Title: Oryza sativa Os08g0547800 protein (Os08g0547800)

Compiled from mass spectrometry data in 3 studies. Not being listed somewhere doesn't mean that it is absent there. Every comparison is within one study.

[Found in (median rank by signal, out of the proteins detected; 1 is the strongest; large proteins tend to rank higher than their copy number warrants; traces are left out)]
• shoot	#1500 of 4300 (1 study)
• shoot (Oryza sativa with Rhizoctonia solani)	#1500 of 4300 (1 study)
• leaf	#4200 of 7700 (2 studies, 2900 to 5400)